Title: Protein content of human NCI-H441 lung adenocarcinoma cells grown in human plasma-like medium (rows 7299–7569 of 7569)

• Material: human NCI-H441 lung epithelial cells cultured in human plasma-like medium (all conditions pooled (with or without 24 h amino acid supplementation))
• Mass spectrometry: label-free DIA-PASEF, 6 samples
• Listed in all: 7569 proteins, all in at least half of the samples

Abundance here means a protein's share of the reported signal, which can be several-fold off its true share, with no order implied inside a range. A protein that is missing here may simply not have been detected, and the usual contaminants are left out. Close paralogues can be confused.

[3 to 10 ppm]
• ABCC10 – ATP-binding cassette sub-family C member 10 [Q5T3U5]
• ACER3 – Alkaline ceramidase 3 [Q9NUN7]
• ADH6 – Alcohol dehydrogenase 6 [P28332]
• ADIPOR1 – Adiponectin receptor protein 1 [Q96A54]
• AFAP1L2 – Actin filament-associated protein 1-like 2 [Q8N4X5]
• AOC1 – Diamine oxidase [copper-containing] [P19801]
• APPBP2 – Amyloid protein-binding protein 2 [Q92624]
• ARV1 – Protein ARV1 [Q9H2C2]
• ATG4A – Cysteine protease ATG4A [Q8WYN0]
• BCLAF3 – BCLAF1 and THRAP3 family member 3 [A2AJT9]
• C18orf21 – UPF0711 protein C18orf21 [Q32NC0]
• C2CD2 – C2 domain-containing protein 2 [Q9Y426]
• CASZ1 – Zinc finger protein castor homolog 1 [Q86V15]
• CDAN1 – Codanin-1 [Q8IWY9]
• CDH11 – Cadherin-11 [P55287]
• CFAP36 – Cilia- and flagella-associated protein 36 [Q96G28]
• CHFR – E3 ubiquitin-protein ligase CHFR [Q96EP1]
• DDX60L – Probable ATP-dependent RNA helicase DDX60-like [Q5H9U9]
• E2F3 – Transcription factor E2F3 [O00716]
• E2F6 – Transcription factor E2F6 [O75461]
• ENG – Endoglin [P17813]
• EPN1 – Epsin-1 [Q9Y6I3]
• ERICH1 – Glutamate-rich protein 1 [Q86X53]
• ERO1B – ERO1-like protein beta [Q86YB8]
• FADS3 – Fatty acid desaturase 3 [Q9Y5Q0]
• FAM118A – Protein FAM118A [Q9NWS6]
• FAM200C – Protein FAM200C [Q8IZ13]
• FAR2 – Fatty acyl-CoA reductase 2 [Q96K12]
• FBH1 – F-box DNA helicase 1 [Q8NFZ0]
• FHOD3 – FH1/FH2 domain-containing protein 3 [Q2V2M9]
• GID8 – Glucose-induced degradation protein 8 homolog [Q9NWU2]
• GLIPR2 – Golgi-associated plant pathogenesis-related protein 1 [Q9H4G4]
• GMIP – GEM-interacting protein [Q9P107]
• GPBP1L1 – Vasculin-like protein 1 [Q9HC44]
• GPN2 – GPN-loop GTPase 2 [Q9H9Y4]
• HASPIN – Serine/threonine-protein kinase haspin [Q8TF76]
• HOXA13 – Homeobox protein Hox-A13 [P31271]
• IFT172 – Intraflagellar transport protein 172 homolog [Q9UG01]
• IGFBP4 – Insulin-like growth factor-binding protein 4 [P22692]
• IGFBP6 – Insulin-like growth factor-binding protein 6 [P24592]
• LAMB1 – Laminin subunit beta-1 [P07942]
• LIPE – Hormone-sensitive lipase [Q05469]
• LOXL2 – Lysyl oxidase homolog 2 [Q9Y4K0]
• MAPRE2 – Microtubule-associated protein RP/EB family member 2 [Q15555]
• MAPT – Microtubule-associated protein tau [P10636]
• MEX3A – RNA-binding protein MEX3A [A1L020]
• MREG – Melanoregulin [Q8N565]
• MSI1 – RNA-binding protein Musashi homolog 1 [O43347]
• N4BP2 – NEDD4-binding protein 2 [Q86UW6]
• NCOA6 – Nuclear receptor coactivator 6 [Q14686]
• NDST4 – Bifunctional heparan sulfate N-deacetylase/N-sulfotransferase 4 [Q9H3R1]
• NR2C2 – Nuclear receptor subfamily 2 group C member 2 [P49116]
• NRIP1 – Nuclear receptor-interacting protein 1 [P48552]
• OAF – Out at first protein homolog [Q86UD1]
• OAS2 – 2'-5'-oligoadenylate synthase 2 [P29728]
• OFD1 – Centriole and centriolar satellite protein OFD1 [O75665]
• OGFOD2 – 2-oxoglutarate and iron-dependent oxygenase domain-containing protein 2 [Q6N063]
• OSBPL6 – Oxysterol-binding protein-related protein 6 [Q9BZF3]
• PAN2 – PAN2-PAN3 deadenylation complex catalytic subunit PAN2 [Q504Q3]
• PCED1B – PC-esterase domain-containing protein 1B [Q96HM7]
• PDE4D – 3',5'-cyclic-AMP phosphodiesterase 4D [Q08499]
• PLCB4 – 1-phosphatidylinositol 4,5-bisphosphate phosphodiesterase beta-4 [Q15147]
• PLXNA2 – Plexin-A2 [O75051]
• PPM1H – Protein phosphatase 1H [Q9ULR3]
• PRAG1 – Inactive tyrosine-protein kinase PRAG1 [Q86YV5]
• RBBP8NL – RBBP8 N-terminal-like protein [Q8NC74]
• RBM41 – RNA-binding protein 41 [Q96IZ5]
• REST – RE1-silencing transcription factor [Q13127]
• RNASEH1 – Ribonuclease H1 [O60930]
• RNFT1 – E3 ubiquitin-protein ligase RNFT1 [Q5M7Z0]
• RPP14 – Ribonuclease P protein subunit p14 [O95059]
• SAPCD2 – Suppressor APC domain-containing protein 2 [Q86UD0]
• SENP7 – Sentrin-specific protease 7 [Q9BQF6]
• SEPTIN3 – Neuronal-specific septin-3 [Q9UH03]
• SFR1 – Swi5-dependent recombination DNA repair protein 1 homolog [Q86XK3]
• SIK2 – Serine/threonine-protein kinase SIK2 [Q9H0K1]
• SLC23A2 – Solute carrier family 23 member 2 [Q9UGH3]
• SLC39A9 – Zinc transporter ZIP9 [Q9NUM3]
• SLITRK6 – SLIT and NTRK-like protein 6 [Q9H5Y7]
• SMYD2 – N-lysine methyltransferase SMYD2 [Q9NRG4]
• STX11 – Syntaxin-11 [O75558]
• TCEAL1 – Transcription elongation factor A protein-like 1 [Q15170]
• THEM4 – Acyl-coenzyme A thioesterase THEM4 [Q5T1C6]
• TMEM222 – Transmembrane protein 222 [Q9H0R3]
• TNK2 – Activated CDC42 kinase 1 [Q07912]
• TTC12 – Tetratricopeptide repeat protein 12 [Q9H892]
• TXNL4B – Thioredoxin-like protein 4B [Q9NX01]
• TYW3 – tRNA wybutosine-synthesizing protein 3 homolog [Q6IPR3]
• USP1 – Ubiquitin carboxyl-terminal hydrolase 1 [O94782]
• UVSSA – UV-stimulated scaffold protein A [Q2YD98]
• WDR47 – WD repeat-containing protein 47 [O94967]
• ZBTB41 – Zinc finger and BTB domain-containing protein 41 [Q5SVQ8]
• ZCCHC3 – Zinc finger CCHC domain-containing protein 3 [Q9NUD5]
• ZFYVE27 – Protrudin [Q5T4F4]

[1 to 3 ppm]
• A2ML1 – Alpha-2-macroglobulin-like protein 1 [A8K2U0]
• ABHD6 – Monoacylglycerol lipase ABHD6 [Q9BV23]
• ADA – Adenosine deaminase [P00813]
• ALOX5 – Polyunsaturated fatty acid 5-lipoxygenase [P09917]
• ANKRD44 – Serine/threonine-protein phosphatase 6 regulatory ankyrin repeat subunit B [Q8N8A2]
• AP5M1 – AP-5 complex subunit mu-1 [Q9H0R1]
• APC – Adenomatous polyposis coli protein [P25054]
• ARAP2 – Arf-GAP with Rho-GAP domain, ANK repeat and PH domain-containing protein 2 [Q8WZ64]
• ARHGAP19 – Rho GTPase-activating protein 19 [Q14CB8]
• ARHGEF9 – Rho guanine nucleotide exchange factor 9 [O43307]
• ASH1L – Histone-lysine N-methyltransferase ASH1L [Q9NR48]
• ATAD5 – ATPase family AAA domain-containing protein 5 [Q96QE3]
• BCOR – BCL-6 corepressor [Q6W2J9]
• BGN – Biglycan [P21810]
• BLOC1S6 – Biogenesis of lysosome-related organelles complex 1 subunit 6 [Q9UL45]
• BRD7 – Bromodomain-containing protein 7 [Q9NPI1]
• CARD11 – Caspase recruitment domain-containing protein 11 [Q9BXL7]
• CBLB – E3 ubiquitin-protein ligase CBL-B [Q13191]
• CC2D2A – Coiled-coil and C2 domain-containing protein 2A [Q9P2K1]
• CCDC88A – Girdin [Q3V6T2]
• CCDC9B – Coiled-coil domain-containing protein 9B [Q6ZUT6]
• CDHR5 – Cadherin-related family member 5 [Q9HBB8]
• CEACAM1 – Cell adhesion molecule CEACAM1 [P13688]
• CEP164 – Centrosomal protein of 164 kDa [Q9UPV0]
• CEP63 – Centrosomal protein of 63 kDa [Q96MT8]
• CERS5 – Ceramide synthase 5 [Q8N5B7]
• CFTR – Cystic fibrosis transmembrane conductance regulator [P13569]
• CGREF1 – Cell growth regulator with EF hand domain protein 1 [Q99674]
• CLU – Clusterin [P10909]
• CMPK2 – UMP-CMP kinase 2, mitochondrial [Q5EBM0]
• CNNM2 – Metal transporter CNNM2 [Q9H8M5]
• CPS1 – Carbamoyl-phosphate synthase [ammonia], mitochondrial [P31327]
• CREB3L2 – Cyclic AMP-responsive element-binding protein 3-like protein 2 [Q70SY1]
• DCAF10 – DDB1- and CUL4-associated factor 10 [Q5QP82]
• DEPDC1B – DEP domain-containing protein 1B [Q8WUY9]
• DGKQ – Diacylglycerol kinase theta [P52824]
• DGLUCY – D-glutamate cyclase, mitochondrial [Q7Z3D6]
• DHX58 – ATP-dependent RNA helicase DHX58 [Q96C10]
• DNMT3A – DNA (cytosine-5)-methyltransferase 3A [Q9Y6K1]
• DSTYK – Dual serine/threonine and tyrosine protein kinase [Q6XUX3]
• EDRF1 – Erythroid differentiation-related factor 1 [Q3B7T1]
• EHF – ETS homologous factor [Q9NZC4]
• ELL2 – RNA polymerase II elongation factor ELL2 [O00472]
• ENPP1 – Ectonucleotide pyrophosphatase/phosphodiesterase family member 1 [P22413]
• EPC1 – Enhancer of polycomb homolog 1 [Q9H2F5]
• ESCO2 – N-acetyltransferase ESCO2 [Q56NI9]
• ESS2 – Splicing factor ESS-2 homolog [Q96DF8]
• FAAH2 – Fatty-acid amide hydrolase 2 [Q6GMR7]
• FAAP100 – Fanconi anemia core complex-associated protein 100 [Q0VG06]
• FAM117B – Protein FAM117B [Q6P1L5]
• FBLIM1 – Filamin-binding LIM protein 1 [Q8WUP2]
• FCGBP – IgGFc-binding protein [Q9Y6R7]
• FCGRT – IgG receptor FcRn large subunit p51 [P55899]
• FIRRM – FIGNL1-interacting regulator of recombination and mitosis [Q9NSG2]
• FLRT3 – Leucine-rich repeat transmembrane protein FLRT3 [Q9NZU0]
• FRRS1 – Ferric-chelate reductase 1 [Q6ZNA5]
• FRY – Protein furry homolog [Q5TBA9]
• GIPC2 – PDZ domain-containing protein GIPC2 [Q8TF65]
• GTF2IRD1 – General transcription factor II-I repeat domain-containing protein 1 [Q9UHL9]
• HDAC4 – Histone deacetylase 4 [P56524]
• HERC3 – Probable E3 ubiquitin-protein ligase HERC3 [Q15034]
• ID1 – DNA-binding protein inhibitor ID-1 [P41134]
• IFT88 – Intraflagellar transport protein 88 homolog [Q13099]
• INPP5A – Inositol polyphosphate-5-phosphatase A [Q14642]
• ITGB7 – Integrin beta-7 [P26010]
• ITPRIP – Inositol 1,4,5-trisphosphate receptor-interacting protein [Q8IWB1]
• JAG1 – Protein jagged-1 [P78504]
• JAM3 – Junctional adhesion molecule C [Q9BX67]
• KANK1 – KN motif and ankyrin repeat domain-containing protein 1 [Q14678]
• KLHL24 – Kelch-like protein 24 [Q6TFL4]
• KMT2B – Histone-lysine N-methyltransferase 2B [Q9UMN6]
• LDB1 – LIM domain-binding protein 1 [Q86U70]
• LPAR2 – Lysophosphatidic acid receptor 2 [Q9HBW0]
• LRCH2 – Leucine-rich repeat and calponin homology domain-containing protein 2 [Q5VUJ6]
• LRIG1 – Leucine-rich repeats and immunoglobulin-like domains protein 1 [Q96JA1]
• LYST – Lysosomal-trafficking regulator [Q99698]
• MASTL – Serine/threonine-protein kinase greatwall [Q96GX5]
• MCF2L – Guanine nucleotide exchange factor DBS [O15068]
• MED29 – Mediator of RNA polymerase II transcription subunit 29 [Q9NX70]
• MFSD9 – Major facilitator superfamily domain-containing protein 9 [Q8NBP5]
• MISP3 – Uncharacterized protein MISP3 [Q96FF7]
• MPP2 – MAGUK p55 subfamily member 2 [Q14168]
• MYO9A – Unconventional myosin-IXa [B2RTY4]
• NEK4 – Serine/threonine-protein kinase Nek4 [P51957]
• NGEF – Ephexin-1 [Q8N5V2]
• NHS – Actin remodeling regulator NHS [Q6T4R5]
• NHSL1 – NHS-like protein 1 [Q5SYE7]
• NPAT – Protein NPAT [Q14207]
• NSD1 – Histone-lysine N-methyltransferase, H3 lysine-36 specific [Q96L73]
• OVOL2 – Transcription factor Ovo-like 2 [Q9BRP0]
• PARVB – Beta-parvin [Q9HBI1]
• PCGF3 – Polycomb group RING finger protein 3 [Q3KNV8]
• PDP2 – [Pyruvate dehydrogenase [acetyl-transferring]]-phosphatase 2, mitochondrial [Q9P2J9]
• PGM5 – Phosphoglucomutase-like protein 5 [Q15124]
• PHLDB3 – Pleckstrin homology-like domain family B member 3 [Q6NSJ2]
• PIAS1 – E3 SUMO-protein ligase PIAS1 [O75925]
• PJA2 – E3 ubiquitin-protein ligase Praja-2 [O43164]
• PLPP1 – Phospholipid phosphatase 1 [O14494]
• PPM1E – Protein phosphatase 1E [Q8WY54]
• PPM1L – Protein phosphatase 1L [Q5SGD2]
• PRKCE – Protein kinase C epsilon type [Q02156]
• PRKRIP1 – PRKR-interacting protein 1 [Q9H875]
• PRR12 – Proline-rich protein 12 [Q9ULL5]
• PTOV1 – Prostate tumor-overexpressed gene 1 protein [Q86YD1]
• PTPDC1 – Protein tyrosine phosphatase domain-containing protein 1 [A2A3K4]
• PTPN13 – Tyrosine-protein phosphatase non-receptor type 13 [Q12923]
• PTS – 6-pyruvoyl tetrahydrobiopterin synthase [Q03393]
• RARA/RARB – Retinoic acid receptor alpha [P10276]
• RARG – Retinoic acid receptor gamma [P13631]
• RCBTB1 – RCC1 and BTB domain-containing protein 1 [Q8NDN9]
• RFXAP – Regulatory factor X-associated protein [O00287]
• RILP – Rab-interacting lysosomal protein [Q96NA2]
• RIPOR1 – Rho family-interacting cell polarization regulator 1 [Q6ZS17]
• RMDN2 – Regulator of microtubule dynamics protein 2 [Q96LZ7]
• RTEL1 – Regulator of telomere elongation helicase 1 [Q9NZ71]
• SACS – Sacsin [Q9NZJ4]
• SCLT1 – Sodium channel and clathrin linker 1 [Q96NL6]
• SETD1B – Histone-lysine N-methyltransferase SETD1B [Q9UPS6]
• SETD9 – SET domain-containing protein 9 [Q8NE22]
• SHANK2 – SH3 and multiple ankyrin repeat domains protein 2 [Q9UPX8]
• SHARPIN – Sharpin [Q9H0F6]
• SHH – Sonic hedgehog protein [Q15465]
• SKI – Ski oncogene [P12755]
• SKIL – Ski-like protein [P12757]
• SLC26A11 – Sodium-independent sulfate anion transporter [Q86WA9]
• SLC35C2 – Solute carrier family 35 member C2 [Q9NQQ7]
• SLC41A2 – Solute carrier family 41 member 2 [Q96JW4]
• SLC43A1 – Large neutral amino acids transporter small subunit 3 [O75387]
• SLC45A4 – Solute carrier family 45 member 4 [Q5BKX6]
• SLC4A4 – Electrogenic sodium bicarbonate cotransporter 1 [Q9Y6R1]
• SLCO4A1 – Solute carrier organic anion transporter family member 4A1 [Q96BD0]
• SMARCD3 – SWI/SNF-related matrix-associated actin-dependent regulator of chromatin subfamily D member 3 [Q6STE5]
• SNAPC1 – snRNA-activating protein complex subunit 1 [Q16533]
• SREBF1 – Sterol regulatory element-binding protein 1 [P36956]
• SULF2 – Extracellular sulfatase Sulf-2 [Q8IWU5]
• SYBU – Syntabulin [Q9NX95]
• SYTL4 – Synaptotagmin-like protein 4 [Q96C24]
• TAB3 – TGF-beta-activated kinase 1 and MAP3K7-binding protein 3 [Q8N5C8]
• TBC1D30 – TBC1 domain family member 30 [Q9Y2I9]
• TEPSIN – AP-4 complex accessory subunit Tepsin [Q96N21]
• TGFB2 – Transforming growth factor beta-2 proprotein [P61812]
• TGFBR2 – TGF-beta receptor type-2 [P37173]
• TMEM127 – Transmembrane protein 127 [O75204]
• TMEM132A – Transmembrane protein 132A [Q24JP5]
• TMTC2 – Protein O-mannosyl-transferase TMTC2 [Q8N394]
• TPRN – Taperin [Q4KMQ1]
• TTYH3 – Protein tweety homolog 3 [Q9C0H2]
• UNC5B – Netrin receptor UNC5B [Q8IZJ1]
• USP33 – Ubiquitin carboxyl-terminal hydrolase 33 [Q8TEY7]
• USP35 – Ubiquitin carboxyl-terminal hydrolase 35 [Q9P2H5]
• USP38 – Ubiquitin carboxyl-terminal hydrolase 38 [Q8NB14]
• WIPI1 – WD repeat domain phosphoinositide-interacting protein 1 [Q5MNZ9]
• YBX2 – Y-box-binding protein 2 [Q9Y2T7]
• ZBED1 – E3 SUMO-protein ligase ZBED1 [O96006]
• ZBTB14 – Zinc finger and BTB domain-containing protein 14 [O43829]
• ZBTB7A – Zinc finger and BTB domain-containing protein 7A [O95365]
• ZC3H12A – Endoribonuclease ZC3H12A [Q5D1E8]
• ZC3H12C – Probable ribonuclease ZC3H12C [Q9C0D7]
• ZDHHC12 – Palmitoyltransferase ZDHHC12 [Q96GR4]
• ZFP64 – Zinc finger protein 64 [Q9NTW7]
• ZFYVE1 – Zinc finger FYVE domain-containing protein 1 [Q9HBF4]
• ZNF280D – Zinc finger protein 280D [Q6N043]
• ZNF587 – Zinc finger protein 587 [Q96SQ5]
• ZNF7 – Zinc finger protein 7 [P17097]
• ZNF791 – Zinc finger protein 791 [Q3KP31]

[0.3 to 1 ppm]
• ANK2 – Ankyrin-2 [Q01484]
• CASP8AP2 – CASP8-associated protein 2 [Q9UKL3]
• CLCN6 – H(+)/Cl(-) exchange transporter 6 [P51797]
• CLDN7 – Claudin-7 [O95471]
• DCLRE1C – Protein artemis [Q96SD1]
• EXO1 – Exonuclease 1 [Q9UQ84]
• INIP – SOSS complex subunit C [Q9NRY2]
• LCORL – Ligand-dependent nuclear receptor corepressor-like protein [Q8N3X6]
• NFATC3 – Nuclear factor of activated T-cells, cytoplasmic 3 [Q12968]
• PAAT – ATPase PAAT [Q9H8K7]
• SARM1 – NAD(+) hydrolase SARM1 [Q6SZW1]
• SHROOM1 – Protein Shroom1 [Q2M3G4]